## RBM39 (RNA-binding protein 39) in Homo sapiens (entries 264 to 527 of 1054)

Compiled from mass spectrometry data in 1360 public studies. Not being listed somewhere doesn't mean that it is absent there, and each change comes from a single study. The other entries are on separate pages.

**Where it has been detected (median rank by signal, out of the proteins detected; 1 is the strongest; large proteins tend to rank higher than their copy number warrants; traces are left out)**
• chronic lymphocytic leukemia cells — #680 of 3800 (3 studies, 530 to 1300)
• NIH:OVCAR-3 cells — #770 of 4900 (1 study)
• PEER cells — #640 of 3400 (1 study)
• prostate cancer organoids — #940 of 7100 (1 study)
• JeKo-1 cells — #830 of 5500 (1 study)
• Panc-1 cells — #850 of 5900 (7 studies, 260 to 1100)
• CD4+ T cells — #800 of 5200 (4 studies, 330 to 890)
• kidney endothelial cells — #1000 of 8500 (1 study)
• HCT116 cells — #830 of 5400 (31 studies, middle half 740 to 980)
• peripheral blood leukocytes — #720 of 4100 (1 study)
• ES-2 cells — #780 of 4800 (1 study)
• SW480 and SW620 cells — #680 of 3700 (1 study)
• LNCaP AI cells — #920 of 6700 (1 study)
• urothelial tumoroids — #700 of 3800 (1 study)
• MM.1S cells — #850 of 5600 (8 studies, middle half 680 to 1100)
• low-grade serous ovarian carcinoma cell lines — #840 of 5500 (1 study)
• A549 cells — #890 of 6200 (31 studies, middle half 760 to 990)
• thymus — #630 of 3100 (1 study)
• A1847 cells — #750 of 4400 (1 study)
• stem cell-derived cerebral organoids — #850 of 5600 (1 study)
• activated CD4+ T cells — #670 of 3400 (1 study)
• KG-1 cells — #880 of 6000 (1 study)
• lung endothelial cells — #1000 of 8500 (1 study)
• N/TERT keratinocytes — #780 of 4700 (1 study)
• NCI-H1568 cells — #970 of 7200 (1 study)
• LN-229 cells — #610 of 2900 (1 study)
• NB1 cells — #1100 of 8300 (2 studies, 880 to 1200)
• DLD-1 cells — #750 of 4200 (8 studies, middle half 700 to 810)
• OCI-AML3 cells — #760 of 4300 (3 studies, 550 to 830)
• transplanted colon organoids — #790 of 4700 (1 study)
• HL-60 cells — #780 of 4600 (6 studies, 510 to 3200)
• SUM159PT cells — #860 of 5600 (6 studies, 460 to 1600)
• induced regulatory T cells — #680 of 3500 (1 study)
• NT2 cells — #910 of 6100 (2 studies, 850 to 970)
• BT-549 cells — #890 of 5900 (4 studies, 570 to 1400)
• WM-266-4 cells — #580 of 2500 (1 study)
• regulatory T cells — #650 of 3100 (1 study)
• MEG-01 cells — #1000 of 7300 (2 studies, 690 to 1300)
• Huh7 cells (Homo sapiens with Severe acute respiratory syndrome coronavirus 2) — #900 of 5900 (2 studies, 890 to 910)
• Mono-Mac-6 cells — #910 of 6000 (1 study)
• A549-ACE2 cells — #880 of 5700 (3 studies, 570 to 1500)
• GAMG cells — #980 of 7000 (2 studies, 900 to 1100)
• colorectal cancer organoids — #930 of 6200 (3 studies, 800 to 1000)
• AsPC-1 cells — #740 of 4000 (3 studies, 740 to 790)
• 143B cells — #790 of 4500 (1 study)
• MDA-MB-435 cells — #530 of 2000 (1 study)
• 451Lu cells — #740 of 4000 (1 study)
• astrocytes (Homo sapiens with Human immunodeficiency virus 1 with Severe acute respiratory syndrome coronavirus 2) — #880 of 5600 (1 study)
• BT-20 cells — #920 of 6000 (2 studies)
• urothelial tumor cells — #720 of 3700 (1 study)
• glioblastoma cells — #840 of 5000 (6 studies, 590 to 1900)
• testis — #900 of 5700 (1 study)
• subplate — #340 of 830 (1 study)
• NCI-H1975 cells — #880 of 5500 (2 studies, 800 to 960)
• MCF7 cells — #780 of 4200 (35 studies, middle half 640 to 1000)
• HUVEC — #960 of 6500 (5 studies, 720 to 1200)
• HT-1080 cells — #850 of 5000 (5 studies, 720 to 1200)
• OVCAR-3 cells — #1000 of 7300 (3 studies, 430 to 1000)
• induced neurons — #920 of 5900 (5 studies, 290 to 960)
• CD3+ T cells — #670 of 3100 (1 study)
• HFFF2 cells (Homo sapiens with Human betaherpesvirus 5) — #1000 of 6800 (1 study)
• A549 cells (Homo sapiens with Influenza A virus) — #1000 of 7100 (4 studies, 500 to 1100)
• T cells — #740 of 3700 (7 studies, 440 to 1800)
• Calu-3 cells (Homo sapiens with Severe acute respiratory syndrome coronavirus 2) — #1000 of 7400 (4 studies, 540 to 1300)
• MDA-MB-231 cells — #790 of 4200 (39 studies, middle half 580 to 1000)
• glioblastoma stem cells — #660 of 2900 (2 studies, 600 to 730)
• NCM460 cells — #450 of 1300 (1 study)
• jejunal enteroids — #1000 of 6700 (1 study)
• SK-BR-3 cells — #920 of 5600 (3 studies, 750 to 1400)
• KCNR cells — #1200 of 8700 (1 study)
• breast tumor — #750 of 3700 (8 studies, middle half 590 to 930)
• A549-ACE2 cells (Homo sapiens with Severe acute respiratory syndrome coronavirus 2) — #940 of 5700 (3 studies, 570 to 1500)
• MCF7 and T47D cells — #1100 of 7400 (1 study)
• Kasumi-1 cells — #830 of 4500 (3 studies, 300 to 870)
• triple-negative breast cancer cells — #590 of 2300 (1 study)
• LUHMES cells — #860 of 4700 (2 studies, 490 to 1200)
• Expi293F cells — #730 of 3400 (1 study)
• Ishikawa cells — #920 of 5400 (2 studies, 880 to 950)
• Mast97 cells — #1200 of 8700 (1 study)
• iPSC-derived neural stem cells (Homo sapiens with Zika virus) — #480 of 1500 (1 study)
• brainstem organoids — #690 of 3000 (1 study)
• trophoblast stem cells — #910 of 5200 (2 studies, 860 to 950)
• NCI-H929 cells — #1200 of 8500 (1 study)
• BT-474 cells — #960 of 5800 (4 studies, 700 to 1500)
• MO3.13 cells — #520 of 1700 (4 studies, 310 to 810)
• cardiac microtissue — #730 of 3300 (1 study)
• H1792 cells — #680 of 2900 (1 study)
• A431 cells — #990 of 6200 (4 studies, 590 to 1500)
• RH36 cells — #830 of 4300 (1 study)
• cultured breast cell line — #1100 of 6900 (1 study)
• HFFF-TERT fibroblasts (Homo sapiens with Human betaherpesvirus 5) — #1100 of 7000 (2 studies, 780 to 1400)
• HepAD38 cells — #840 of 4400 (1 study)
• MUTZ-3 cells — #820 of 4200 (1 study)
• dermal microvascular endothelial cells — #1000 of 6700 (2 studies, 670 to 1400)
• CD4+ CAR-T cells — #920 of 5100 (1 study)
• H9 embryonic stem cells — #870 of 4600 (1 study)
• Purkinje cells — #750 of 3400 (1 study)
• HEL cells — #950 of 5500 (1 study)
• HPAC cells — #840 of 4300 (2 studies, 630 to 1000)
• neuroblastoma cells — #670 of 2700 (2 studies, 650 to 690)
• conventional CD4+ T cells — #700 of 3000 (1 study)
• liver sinusoidal endothelial cells — #1100 of 6800 (1 study)
• liver endothelial cells — #1200 of 8400 (1 study)
• SK-MEL-239 cells — #890 of 4700 (1 study)
• LNCaP-abl cells — #570 of 1900 (1 study)
• WPMY-1 cells — #720 of 3100 (1 study)
• PC-3 cells — #1000 of 5800 (10 studies, middle half 850 to 1300)
• hCMEC/D3 cells — #970 of 5500 (2 studies, 700 to 1200)
• KM12 cells — #970 of 5500 (2 studies, 350 to 1600)
• ERα-CALUX cells — #900 of 4700 (1 study)
• CHLA-266 cells — #690 of 2700 (1 study)
• epidermal keratinocytes — #770 of 3400 (2 studies, 530 to 1000)
• skull — #860 of 4200 (2 studies, 560 to 1200)
• BJ-5ta cells — #1100 of 6400 (1 study)
• tumor pericytes — #990 of 5600 (1 study)
• UM-UC-3 cells — #850 of 4100 (2 studies, 760 to 940)
• SQ20B cells — #760 of 3200 (1 study)
• A549 cells (Homo sapiens with Influenza B virus) — #970 of 5300 (1 study)
• MKN cells — #630 of 2200 (1 study)
• dorsal subventricular zone — #370 of 770 (1 study)
• fibroblasts (Homo sapiens with human cytomegalovirus) — #1100 of 6600 (1 study)
• endometrium — #850 of 4000 (1 study)
• gastric tumor tissue immune cells — #540 of 1600 (1 study)
• HFE cells — #550 of 1700 (1 study)
• maternal-fetal contact region — #470 of 1200 (1 study)
• Huh7 cells (Homo sapiens with MERS coronavirus) — #1100 of 6900 (1 study)
• ovarian carcinoma — #900 of 4400 (1 study)
• C1R cells — #640 of 2200 (1 study)
• cardiac organoids — #990 of 5200 (2 studies, 660 to 1300)
• NUGC cells — #650 of 2200 (1 study)
• patient-derived glioblastoma cells — #870 of 4100 (1 study)
• astrocytes (Homo sapiens with Severe acute respiratory syndrome coronavirus 2) — #1000 of 5600 (1 study)
• tonsil — #820 of 3600 (2 studies, 540 to 1100)
• SW1710 cells — #690 of 2500 (1 study)
• pericytes — #1100 of 6500 (1 study)
• HSMM-C3 cells — #880 of 4100 (1 study)
• melanoma — #1200 of 7300 (3 studies, 920 to 2000)
• pheochromocytoma cells — #830 of 3600 (1 study)
• Patu-T cells — #720 of 2800 (1 study)
• VM-Cub-1 cells — #670 of 2400 (1 study)
• articular chondrocytes — #1200 of 7200 (1 study)
• GP2d cells — #1100 of 6200 (1 study)
• esophagus — #1100 of 5800 (3 studies, 580 to 2200)
• HaCaT cells — #790 of 3200 (8 studies, middle half 740 to 970)
• ovarian clear cell carcinoma cells — #1100 of 6100 (1 study)
• frontal lobe — #760 of 3000 (1 study)
• HBEC3-KT cells — #950 of 4600 (1 study)
• pancreatic neuroendocrine neoplasm — #1200 of 7000 (1 study)
• NCI-H292 cells — #630 of 2000 (1 study)
• cardiac endothelial cells — #1300 of 8400 (1 study)
• HFFF2 cells — #1100 of 6700 (1 study)
• cervical squamous cell carcinoma cells — #1100 of 6300 (1 study)
• fibroblasts — #1100 of 5700 (6 studies, 720 to 2400)
• SCC61 cells — #810 of 3300 (1 study)
• KM12C cells — #1200 of 6800 (1 study)
• blood outgrowth endothelial cells — #1300 of 8300 (1 study)
• CaOV3 cells — #1000 of 5000 (1 study)
• KM12SM cells — #1200 of 6700 (1 study)
• RT-112 cells — #720 of 2600 (2 studies, 710 to 720)
• dentate gyrus — #990 of 4900 (1 study)
• pancreatic stroma — #1000 of 5300 (1 study)
• bone marrow leukemic blasts — #660 of 2200 (1 study)
• KURAMOCHI cells — #1000 of 5100 (1 study)
• Huh7 xenograft tumor (Homo sapiens with Mus musculus) — #940 of 4400 (1 study)
• SW48 cells — #820 of 3400 (1 study)
• SKOV3-IP1 cells — #1100 of 6300 (1 study)
• U251 cells — #1000 of 5400 (3 studies, 850 to 1200)
• Caco-2 cells — #1000 of 4900 (6 studies, 270 to 2400)
• RD cells (Homo sapiens with Enterovirus A71) — #730 of 2600 (1 study)
• SiHa cells (Homo sapiens with Human papillomavirus type 16) — #900 of 3900 (1 study)
• iPSC-derived astrocytes — #1200 of 6800 (4 studies, 770 to 1200)
• HLE-B3 cells — #980 of 4600 (1 study)
• pericytes (Homo sapiens with Severe acute respiratory syndrome coronavirus 2) — #1200 of 6500 (1 study)
• IMR-90 cells — #1300 of 7500 (1 study)
• U-87 MG cells — #1000 of 5200 (4 studies, 630 to 1500)
• HaCaT cells (Homo sapiens with Human alphaherpesvirus 1) — #1100 of 5800 (1 study)
• THP-1 macrophages — #1000 of 5200 (8 studies, middle half 930 to 1200)
• JJN-3 cells — #1300 of 8400 (1 study)
• imBMEP-A cells — #860 of 3500 (1 study)
• SaOS-2 cells — #1200 of 7000 (1 study)
• organotypic epidermis — #1200 of 6700 (1 study)
• iPSC-derived cardiomyocytes — #1000 of 4600 (8 studies, middle half 600 to 1500)
• MDA-MB-415 cells — #940 of 4000 (1 study)
• brain microvascular endothelial cells — #1000 of 4900 (5 studies, 830 to 1100)
• MCF10A cells — #990 of 4500 (10 studies, middle half 690 to 1200)
• HEK293T cells (Homo sapiens with Human immunodeficiency virus 1) — #420 of 800 (1 study)
• Hep3B2.1-7 cells — #1200 of 6600 (1 study)
• HPNE cells — #1000 of 4900 (1 study)
• HFFF-TERT fibroblasts (Homo sapiens with Vaccinia virus) — #1200 of 6900 (2 studies, 1200 to 1300)
• pericytes (Homo sapiens with Human immunodeficiency virus 1 with Severe acute respiratory syndrome coronavirus 2) — #1200 of 6500 (1 study)
• JHOC-5 cells — #1200 of 6900 (2 studies, 1200 to 1300)
• CuFi-5 cells — #900 of 3700 (1 study)
• HMEC-1 cells — #860 of 3300 (1 study)
• HFFF-TERT fibroblasts — #1200 of 6900 (2 studies, 1200 to 1300)
• neural stem cell spheroids — #770 of 2600 (1 study)
• enteroids — #1200 of 6300 (1 study)
• pancreatic stellate cells — #980 of 4200 (1 study)
• naive B cells — #860 of 3300 (2 studies, 840 to 890)
• Huh7 cells (Homo sapiens with Dengue virus) — #640 of 1800 (1 study)
• UPMD2 cells — #850 of 3200 (1 study)
• HGEK-16 gingival keratinocytes (Homo sapiens with Aggregatibacter aphrophilus with Aggregatibacter actinomycetemcomitans) — #870 of 3300 (1 study)
• cancer-associated fibroblasts — #1200 of 6700 (2 studies, 1100 to 1400)
• meninges — #850 of 3100 (1 study)
• K029A cells — #1200 of 6600 (1 study)
• umbilical cord blood — #720 of 2200 (1 study)
• ovarian tumor — #1300 of 7300 (3 studies, 830 to 1700)
• CD8+ T cells — #780 of 2600 (3 studies, 600 to 910)
• cholangiocytes — #1300 of 7500 (1 study)
• SK-N-BE(2)-C cells — #1100 of 4700 (1 study)
• spinal cord — #440 of 820 (1 study)
• EGI-1 cells — #1200 of 5800 (1 study)
• blastocyst — #1200 of 5800 (1 study)
• Huh7 cells (Homo sapiens with SARS coronavirus) — #1200 of 6500 (1 study)
• Huh-7 Lunet cells — #810 of 2700 (1 study)
• HFFF-TERT fibroblasts (Homo sapiens with human cytomegalovirus) — #1200 of 5800 (1 study)
• C3A cells — #920 of 3400 (1 study)
• skull bone marrow — #1000 of 4300 (1 study)
• MCF7-TR cells — #870 of 3100 (1 study)
• iPSC-derived microglia — #1300 of 6500 (3 studies, 990 to 1300)
• B cells — #840 of 2900 (3 studies, 420 to 1100)
• HGEK-16 gingival keratinocytes — #870 of 3100 (1 study)
• jejunal enterocytes — #1200 of 6200 (1 study)
• bone marrow — #980 of 3800 (2 studies, 640 to 1300)
• T24 cells — #860 of 3000 (3 studies, 850 to 1200)
• SK-N-SH cells (Homo sapiens with Japanese encephalitis virus) — #900 of 3200 (1 study)
• bone marrow plasma cells — #1100 of 4900 (2 studies, 980 to 1300)
• meibomian gland carcinoma cells — #980 of 3800 (1 study)
• Capan-2 cells — #960 of 3700 (2 studies, 900 to 1000)
• jejunal mucosa — #1300 of 6400 (1 study)
• hematopoietic stem cells — #940 of 3500 (1 study)
• A549 cells (Homo sapiens with Severe acute respiratory syndrome coronavirus 2) — #1000 of 4100 (4 studies, 460 to 1200)
• HPDE cells — #810 of 2500 (1 study)
• SK-N-SH cells (Homo sapiens with West Nile virus) — #910 of 3200 (1 study)
• OVCAR-8 cells — #1200 of 6000 (3 studies, 790 to 1500)
• cultured adipocytes — #1200 of 6000 (1 study)
• H1688 cells — #750 of 2200 (1 study)
• thyroid gland — #1000 of 4100 (2 studies, 780 to 1300)
• HPAF-II cells — #1000 of 3800 (2 studies, 990 to 1000)
• Huh7 cells (Homo sapiens with Zika virus) — #690 of 1800 (1 study)
• embryoid bodies — #1400 of 7200 (1 study)
• ACH-3P cells — #830 of 2600 (1 study)
• RPE1 cells — #900 of 3000 (5 studies, 780 to 1700)
• WM239A cells — #1400 of 7200 (1 study)
• carotid atherosclerotic plaque — #1100 of 4400 (1 study)
• MRC-5 cells (Homo sapiens with Simian adenovirus Y25 with Severe acute respiratory syndrome coronavirus 2) — #1300 of 5900 (1 study)
• A-498 cells — #1400 of 7400 (1 study)
• MNT-1 cells — #1200 of 5800 (2 studies, 1100 to 1300)
• BT40 cells — #1100 of 4600 (1 study)
• HCA2 fibroblasts — #730 of 2000 (1 study)
• iPSC-derived neural stem cells (Homo sapiens with Dengue virus) — #640 of 1500 (1 study)
• iPSC-derived neural stem cells — #640 of 1500 (1 study)
• dermal lymphatic endothelial cells — #1100 of 4600 (1 study)
• kidney tubulointerstitium — #1400 of 6800 (1 study)
• OE19 cells — #940 of 3200 (1 study)
• NCI-H1650 cells — #960 of 3300 (1 study)
• skin organoid epidermis — #1400 of 7100 (1 study)
• HGEK-16 gingival keratinocytes (Homo sapiens with Aggregatibacter aphrophilus) — #960 of 3300 (1 study)
• intestinal organoid monolayers (Homo sapiens with microbial community) — #1300 of 6300 (1 study)
• stem cell-derived cardiomyocyte aggregates — #1100 of 4000 (1 study)
• bone marrow mesenchymal stem cells — #1200 of 5500 (2 studies, 1200 to 1300)
• astrocytes — #1100 of 4000 (3 studies, 580 to 1100)
• JSQ-3 cells — #960 of 3300 (1 study)
• HCT-15 cells — #1300 of 5900 (2 studies, 560 to 2000)
• aortic endothelial cells — #1300 of 6100 (2 studies, 990 to 1600)